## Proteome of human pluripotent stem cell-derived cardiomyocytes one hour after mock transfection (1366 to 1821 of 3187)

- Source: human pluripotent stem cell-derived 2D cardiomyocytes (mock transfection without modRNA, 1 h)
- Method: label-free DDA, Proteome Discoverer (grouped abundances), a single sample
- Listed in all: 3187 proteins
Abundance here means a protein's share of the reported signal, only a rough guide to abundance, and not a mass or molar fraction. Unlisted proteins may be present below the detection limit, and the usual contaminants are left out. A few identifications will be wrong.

| gene | accession | share (ppm) |
| --- | --- | --- |
| NDUFB11 | Q9NX14 | 57 |
| ALCAM | Q13740 | 57 |
| MARCKSL1 | P49006 | 57 |
| GMFB | P60983 | 57 |
| GRSF1 | Q12849 | 57 |
| ARPC1B | O15143 | 57 |
| SH3GLB1 | Q9Y371 | 57 |
| ACBD3 | Q9H3P7 | 57 |
| TP53BP1 | Q12888 | 57 |
| AP2A2 | O94973 | 57 |
| UBE2K | P61086 | 57 |
| NDUFA11 | Q86Y39 | 57 |
| ATP1A3 | P13637 | 57 |
| ESYT1 | Q9BSJ8 | 56 |
| MCTS1 | Q9ULC4 | 56 |
| PLEKHA7 | Q6IQ23 | 56 |
| MRPS6 | P82932 | 56 |
| RBBP4 | Q09028 | 56 |
| ALDH18A1 | P54886 | 56 |
| RTCA | O00442 | 56 |
| NPLOC4 | Q8TAT6 | 56 |
| DDX6 | P26196 | 56 |
| EIF3F | O00303 | 56 |
| CBX1 | P83916 | 56 |
| OSBP | P22059 | 55 |
| PTBP2 | Q9UKA9 | 55 |
| EPHA2 | P29317 | 55 |
| CSNK2B | P67870 | 55 |
| ACSS2 | Q9NR19 | 55 |
| MRPL24 | Q96A35 | 55 |
| ZFR | Q96KR1 | 55 |
| FECH | P22830 | 55 |
| GNS | P15586 | 55 |
| HCFC1 | P51610 | 55 |
| LRRFIP1 | Q32MZ4 | 55 |
| ARMCX1 | Q9P291 | 55 |
| VBP1 | P61758 | 54 |
| CPSF6 | Q16630 | 54 |
| RAB21 | Q9UL25 | 54 |
| CCDC124 | Q96CT7 | 54 |
| ATP5MK | Q96IX5 | 54 |
| MRPL47 | Q9HD33 | 54 |
| LYPLAL1 | Q5VWZ2 | 54 |
| RPS23 | P62266 | 54 |
| GAPVD1 | Q14C86 | 54 |
| CASP3 | P42574 | 54 |
| SACM1L | Q9NTJ5 | 54 |
| NEK9 | Q8TD19 | 53 |
| GPX4 | P36969 | 53 |
| MYH8 | P13535 | 53 |
| LZIC | Q8WZA0 | 53 |
| SNAP23 | O00161 | 53 |
| MIX23 | Q4VC31 | 53 |
| YAP1 | P46937 | 53 |
| MRPL15 | Q9P015 | 53 |
| MRPL16 | Q9NX20 | 53 |
| TMEM43 | Q9BTV4 | 53 |
| NAPA | P54920 | 53 |
| PPIH | O43447 | 53 |
| GNG12 | Q9UBI6 | 53 |
| DBT | P11182 | 53 |
| SNX2 | O60749 | 53 |
| MAP2K2 | P36507 | 53 |
| SPAG9 | O60271 | 53 |
| CTSZ | Q9UBR2 | 52 |
| SEC61A1 | P61619 | 52 |
| EIF1B | O60739 | 52 |
| PGLS | O95336 | 52 |
| GAA | P10253 | 52 |
| TCOF1 | Q13428 | 52 |
| RDH11 | Q8TC12 | 52 |
| DNAJB6 | O75190 | 52 |
| G6PD | P11413 | 52 |
| COX7A2L | O14548 | 52 |
| CD99 | P14209 | 52 |
| SEPTIN8 | Q92599 | 52 |
| NAXE | Q8NCW5 | 52 |
| SRPRA | P08240 | 52 |
| ADK | P55263 | 52 |
| ALDH3A2 | P51648 | 51 |
| ATP6V0A1 | Q93050 | 51 |
| AKAP13 | Q12802 | 51 |
| FKBP1A | P62942 | 51 |
| PCYT1A | P49585 | 51 |
| MRPL39 | Q9NYK5 | 51 |
| PRPF6 | O94906 | 51 |
| SNU13 | P55769 | 51 |
| LGALS1 | P09382 | 51 |
| PPP1R14C | Q8TAE6 | 51 |
| MOB4 | Q9Y3A3 | 51 |
| GIPC1 | O14908 | 51 |
| ADI1 | Q9BV57 | 51 |
| GPRIN3 | Q6ZVF9 | 51 |
| UFC1 | Q9Y3C8 | 51 |
| STT3A | P46977 | 51 |
| MRPS23 | Q9Y3D9 | 51 |
| FEN1 | P39748 | 50 |
| CPT1A | P50416 | 50 |
| CTSA | P10619 | 50 |
| MGST1 | P10620 | 50 |
| KPNA3 | O00505 | 50 |
| PEX19 | P40855 | 50 |
| TMEM65 | Q6PI78 | 50 |
| CHP1 | Q99653 | 50 |
| PPP1CA | P62136 | 50 |
| OXA1L | Q15070 | 50 |
| CORO1B | Q9BR76 | 50 |
| DCTN3 | O75935 | 50 |
| PABPN1 | Q86U42 | 50 |
| PFDN2 | Q9UHV9 | 50 |
| GGCT | O75223 | 50 |
| S100A11 | P31949 | 49 |
| RPA2 | P15927 | 49 |
| VPS26A | O75436 | 49 |
| BAG6 | P46379 | 49 |
| USP7 | Q93009 | 49 |
| GSK3B | P49841 | 49 |
| PCYT2 | Q99447 | 49 |
| RBM8A | Q9Y5S9 | 49 |
| BPHL | Q86WA6 | 49 |
| CRKL | P46109 | 49 |
| STK26 | Q9P289 | 49 |
| GPX8 | Q8TED1 | 49 |
| NDUFAF4 | Q9P032 | 49 |
| EIF1AX | P47813 | 49 |
| NDUFB8 | O95169 | 48 |
| TMEM41B | Q5BJD5 | 48 |
| PDCD10 | Q9BUL8 | 48 |
| MRPL13 | Q9BYD1 | 48 |
| CUL3 | Q13618 | 48 |
| EIF2A | Q9BY44 | 48 |
| SEC23IP | Q9Y6Y8 | 48 |
| CUL1 | Q13616 | 48 |
| AIMP2 | Q13155 | 47 |
| ZNF185 | O15231 | 47 |
| MRPL38 | Q96DV4 | 47 |
| GMPS | P49915 | 47 |
| IDE | P14735 | 47 |
| MRPS25 | P82663 | 47 |
| LGALS3 | P17931 | 47 |
| UBQLN1 | Q9UMX0 | 46 |
| MOGS | Q13724 | 46 |
| MRPS30 | Q9NP92 | 46 |
| DNAJB11 | Q9UBS4 | 46 |
| FAHD2A | Q96GK7 | 46 |
| TMEM126A | Q9H061 | 46 |
| PFN2 | P35080 | 46 |
| DIP2B | Q9P265 | 46 |
| FKBP9 | O95302 | 46 |
| DHRS4 | Q9BTZ2 | 46 |
| PPP2R5D | Q14738 | 46 |
| MRPL11 | Q9Y3B7 | 46 |
| MAPK14 | Q16539 | 46 |
| CUL2 | Q13617 | 46 |
| RBM3 | P98179 | 46 |
| UROD | P06132 | 45 |
| TUBB3 | Q13509 | 45 |
| GAB1 | Q13480 | 45 |
| ATP1B3 | P54709 | 45 |
| MCM2 | P49736 | 45 |
| MYG1 | Q9HB07 | 45 |
| PFKL | P17858 | 45 |
| IPO9 | Q96P70 | 45 |
| SRP9 | P49458 | 45 |
| PICALM | Q13492 | 45 |
| MRPL1 | Q9BYD6 | 45 |
| DCXR | Q7Z4W1 | 45 |
| LNPEP | Q9UIQ6 | 45 |
| TMA7 | Q9Y2S6 | 45 |
| KPNA4 | O00629 | 45 |
| PRKRA | O75569 | 45 |
| FIS1 | Q9Y3D6 | 45 |
| AP1B1 | Q10567 | 44 |
| PMVK | Q15126 | 44 |
| EPPK1 | P58107 | 44 |
| MRPS15 | P82914 | 44 |
| GALE | Q14376 | 44 |
| BOLA2 | Q9H3K6 | 44 |
| CDK1 | P06493 | 44 |
| PROS1 | P07225 | 44 |
| KANK2 | Q63ZY3 | 44 |
| NRBP1 | Q9UHY1 | 43 |
| ECPAS | Q5VYK3 | 43 |
| ANXA4 | P09525 | 43 |
| TACO1 | Q9BSH4 | 43 |
| FAM50A | Q14320 | 43 |
| CYP51A1 | Q16850 | 43 |
| ISG15 | P05161 | 43 |
| CPOX | P36551 | 43 |
| SART3 | Q15020 | 43 |
| SUN1 | O94901 | 42 |
| PSAT1 | Q9Y617 | 42 |
| TOP1 | P11387 | 42 |
| MRPS24 | Q96EL2 | 42 |
| CAVIN4 | Q5BKX8 | 42 |
| OPLAH | O14841 | 42 |
| TMX3 | Q96JJ7 | 42 |
| ACYP1 | P07311 | 42 |
| FUNDC2 | Q9BWH2 | 42 |
| MRPS28 | Q9Y2Q9 | 42 |
| LIN7C | Q9NUP9 | 42 |
| RBM12 | Q9NTZ6 | 42 |
| PFDN4 | Q9NQP4 | 42 |
| MRPL58 | Q14197 | 42 |
| CD151 | P48509 | 42 |
| CAB39L | Q9H9S4 | 41 |
| SLC12A4 | Q9UP95 | 41 |
| PDXK | O00764 | 41 |
| BCS1L | Q9Y276 | 41 |
| GLRX | P35754 | 41 |
| WBP2 | Q969T9 | 41 |
| MAPRE3 | Q9UPY8 | 41 |
| DCTN4 | Q9UJW0 | 41 |
| JPT1 | Q9UK76 | 41 |
| GOLGB1 | Q14789 | 41 |
| YKT6 | O15498 | 41 |
| TMED7 | Q9Y3B3 | 41 |
| STT3B | Q8TCJ2 | 41 |
| MRPL19 | P49406 | 41 |
| TBCD | Q9BTW9 | 41 |
| CHTOP | Q9Y3Y2 | 41 |
| RRAS2 | P62070 | 41 |
| TSC22D2 | O75157 | 41 |
| COPG2 | Q9UBF2 | 41 |
| ITGB1BP2 | Q9UKP3 | 41 |
| HOMER1 | Q86YM7 | 41 |
| TBRG4 | Q969Z0 | 41 |
| CAND2 | O75155 | 41 |
| RBM25 | P49756 | 40 |
| HPRT1 | P00492 | 40 |
| AKR7A2 | O43488 | 40 |
| RANBP2 | P49792 | 40 |
| TIMM50 | Q3ZCQ8 | 40 |
| ACY1 | Q03154 | 40 |
| SSR1 | P43307 | 40 |
| NEU1 | Q99519 | 40 |
| MRPL2 | Q5T653 | 40 |
| AAK1 | Q2M2I8 | 40 |
| AGPS | O00116 | 40 |
| ATXN10 | Q9UBB4 | 40 |
| THOP1 | P52888 | 40 |
| PNP | P00491 | 40 |
| EPM2AIP1 | Q7L775 | 40 |
| FAM136A | Q96C01 | 40 |
| CRABP2 | P29373 | 40 |
| HK2 | P52789 | 39 |
| EEFSEC | P57772 | 39 |
| CZIB | Q9NWV4 | 39 |
| DDX21 | Q9NR30 | 39 |
| PRKAA1 | Q13131 | 39 |
| RTN3 | O95197 | 39 |
| HM13 | Q8TCT9 | 39 |
| MRPL44 | Q9H9J2 | 39 |
| YLPM1 | P49750 | 39 |
| TNPO2 | O14787 | 39 |
| MOB1B | Q7L9L4 | 39 |
| CDC5L | Q99459 | 39 |
| PSME3 | P61289 | 39 |
| DNAJB4 | Q9UDY4 | 39 |
| RAD23A | P54725 | 39 |
| CTBP1 | Q13363 | 39 |
| MRPL9 | Q9BYD2 | 39 |
| LSM4 | Q9Y4Z0 | 39 |
| HNRNPA0 | Q13151 | 39 |
| DNAJC8 | O75937 | 39 |
| NIBAN1 | Q9BZQ8 | 39 |
| RALA | P11233 | 38 |
| CSK | P41240 | 38 |
| CLTA | P09496 | 38 |
| MRPL17 | Q9NRX2 | 38 |
| SLTM | Q9NWH9 | 38 |
| ACP2 | P11117 | 38 |
| APRT | P07741 | 38 |
| MRPL49 | Q13405 | 38 |
| RRAD | P55042 | 38 |
| GABARAPL2 | P60520 | 38 |
| UBA2 | Q9UBT2 | 38 |
| TIAL1 | Q01085 | 38 |
| CCDC47 | Q96A33 | 38 |
| HDGFL2 | Q7Z4V5 | 38 |
| DCUN1D1 | Q96GG9 | 38 |
| ATXN2L | Q8WWM7 | 38 |
| DUT | P33316 | 38 |
| ACTBL2 | Q562R1 | 38 |
| HTATSF1 | O43719 | 38 |
| MTX1 | Q13505 | 38 |
| NUP214 | P35658 | 38 |
| EIF3G | O75821 | 37 |
| SMARCA4 | P51532 | 37 |
| TAF15 | Q92804 | 37 |
| EIF3M | Q7L2H7 | 37 |
| EDC4 | Q6P2E9 | 37 |
| GNPDA1 | P46926 | 37 |
| SNX18 | Q96RF0 | 37 |
| CISD2 | Q8N5K1 | 37 |
| ZRANB2 | O95218 | 37 |
| PTPA | Q15257 | 37 |
| EHD3 | Q9NZN3 | 37 |
| RHEB | Q15382 | 37 |
| TOM1 | O60784 | 37 |
| NUCB2 | P80303 | 37 |
| ITSN1 | Q15811 | 37 |
| SIRPA | P78324 | 37 |
| DYNLL1 | P63167 | 36 |
| DHCR7 | Q9UBM7 | 36 |
| POR | P16435 | 36 |
| APLP2 | Q06481 | 36 |
| DENR | O43583 | 36 |
| LEMD2 | Q8NC56 | 36 |
| TFG | Q92734 | 36 |
| PMM2 | O15305 | 36 |
| ITPA | Q9BY32 | 36 |
| LRP1 | Q07954 | 36 |
| PSMA2 | P25787 | 36 |
| POFUT1 | Q9H488 | 36 |
| BZW1 | Q7L1Q6 | 36 |
| PELP1 | Q8IZL8 | 36 |
| U2AF1L5 | P0DN76 | 35 |
| CRELD1 | Q96HD1 | 35 |
| SPCS3 | P61009 | 35 |
| MMAB | Q96EY8 | 35 |
| EEF1E1 | O43324 | 35 |
| PDLIM4 | P50479 | 35 |
| FHL3 | Q13643 | 35 |
| GTPBP1 | O00178 | 35 |
| NIT2 | Q9NQR4 | 35 |
| GPD2 | P43304 | 35 |
| DDX39A | O00148 | 35 |
| PPCS | Q9HAB8 | 35 |
| SCAMP1 | O15126 | 35 |
| UFM1 | P61960 | 35 |
| HINT2 | Q9BX68 | 35 |
| TJP2 | Q9UDY2 | 35 |
| TM9SF4 | Q92544 | 35 |
| MRPS18B | Q9Y676 | 35 |
| AP1M1 | Q9BXS5 | 35 |
| MAP1LC3B | Q9GZQ8 | 35 |
| MRPS12 | O15235 | 35 |
| INPP4B | O15327 | 35 |
| MAT2B | Q9NZL9 | 35 |
| CLUH | O75153 | 34 |
| UFD1 | Q92890 | 34 |
| YBX3 | P16989 | 34 |
| CLPB | Q9H078 | 34 |
| ABHD12 | Q8N2K0 | 34 |
| SRP72 | O76094 | 34 |
| VWA8 | A3KMH1 | 34 |
| HMGA2 | P52926 | 34 |
| NHLRC2 | Q8NBF2 | 34 |
| SYNPO | Q8N3V7 | 34 |
| CHMP5 | Q9NZZ3 | 34 |
| ARFGAP2 | Q8N6H7 | 34 |
| COL4A2 | P08572 | 34 |
| COQ5 | Q5HYK3 | 34 |
| DAD1 | P61803 | 34 |
| PFDN5 | Q99471 | 34 |
| TUBB2B | Q9BVA1 | 34 |
| AP2S1 | P53680 | 34 |
| SELENOW | P63302 | 34 |
| ECHDC3 | Q96DC8 | 34 |
| CELF2 | O95319 | 34 |
| TIMM8B | Q9Y5J9 | 34 |
| MSH2 | P43246 | 34 |
| TRNT1 | Q96Q11 | 34 |
| TSN | Q15631 | 34 |
| ABHD10 | Q9NUJ1 | 34 |
| JPT2 | Q9H910 | 34 |
| PDPR | Q8NCN5 | 34 |
| COPS7A | Q9UBW8 | 34 |
| SAR1A | Q9NR31 | 34 |
| EMC1 | Q8N766 | 34 |
| EPS15 | P42566 | 33 |
| PFDN6 | O15212 | 33 |
| SORT1 | Q99523 | 33 |
| H2AC14 | Q99878 | 33 |
| RANBP3 | Q9H6Z4 | 33 |
| H2AC21 | Q8IUE6 | 33 |
| SON | P18583 | 33 |
| SSR4 | P51571 | 33 |
| GOLGA2 | Q08379 | 33 |
| CD81 | P60033 | 33 |
| CUL5 | Q93034 | 33 |
| ERBB2 | P04626 | 33 |
| RNPS1 | Q15287 | 33 |
| SRSF5 | Q13243 | 33 |
| DYNLT1 | P63172 | 33 |
| NDUFAF2 | Q8N183 | 33 |
| GLRX5 | Q86SX6 | 33 |
| CSNK2A2 | P19784 | 33 |
| SCFD1 | Q8WVM8 | 33 |
| WDR77 | Q9BQA1 | 33 |
| XPNPEP3 | Q9NQH7 | 33 |
| SEC61B | P60468 | 33 |
| TMEM205 | Q6UW68 | 33 |
| HACD3 | Q9P035 | 33 |
| ENDOG | Q14249 | 33 |
| SUPT16H | Q9Y5B9 | 33 |
| NUBP1 | P53384 | 32 |
| ARL3 | P36405 | 32 |
| VPS28 | Q9UK41 | 32 |
| FKBP2 | P26885 | 32 |
| GGH | Q92820 | 32 |
| SF3B5 | Q9BWJ5 | 32 |
| EPS15L1 | Q9UBC2 | 32 |
| TUBA1C | Q9BQE3 | 32 |
| AIP | O00170 | 32 |
| ANP32B | Q92688 | 32 |
| SLC7A5 | Q01650 | 32 |
| STBD1 | O95210 | 32 |
| TXLNA | P40222 | 32 |
| RNMT | O43148 | 32 |
| EIF2B1 | Q14232 | 32 |
| MRPL18 | Q9H0U6 | 32 |
| NTPCR | Q9BSD7 | 32 |
| GALM | Q96C23 | 32 |
| FXR2 | P51116 | 32 |
| AP3B1 | O00203 | 32 |
| PPP1R2B | Q6NXS1 | 32 |
| ERC1 | Q8IUD2 | 32 |
| LAMP2 | P13473 | 32 |
| SMC3 | Q9UQE7 | 32 |
| MXRA7 | P84157 | 32 |
| CARS1 | P49589 | 31 |
| RMDN1 | Q96DB5 | 31 |
| RPS27L | Q71UM5 | 31 |
| MRPL50 | Q8N5N7 | 31 |
| MARK2 | Q7KZI7 | 31 |
| EXOC2 | Q96KP1 | 31 |
| TACC2 | O95359 | 31 |
| AUH | Q13825 | 31 |
| NLN | Q9BYT8 | 31 |
| MARCKS | P29966 | 31 |
| SMC1A | Q14683 | 31 |
| ECHDC1 | Q9NTX5 | 31 |
| MRPS33 | Q9Y291 | 31 |
| POLR2B | P30876 | 31 |
| DPYSL4 | O14531 | 31 |
| MRPL14 | Q6P1L8 | 31 |
| PRKAR2B | P31323 | 31 |
| MT-ATP8 | P03928 | 31 |
| HNRNPLL | Q8WVV9 | 30 |
| CUTA | O60888 | 30 |
| TMED1 | Q13445 | 30 |
| SEPTIN5 | Q99719 | 30 |
| ZC3HAV1L | Q96H79 | 30 |
| DKC1 | O60832 | 30 |
| SMU1 | Q2TAY7 | 30 |
| TRIM54 | Q9BYV2 | 30 |
| PSMD10 | O75832 | 30 |
| SNRPF | P62306 | 30 |
| HACD1 | B0YJ81 | 30 |
| FTO | Q9C0B1 | 30 |
| TIA1 | P31483 | 30 |
| GAMT | Q14353 | 30 |
| NMT1 | P30419 | 30 |
| MRPL41 | Q8IXM3 | 30 |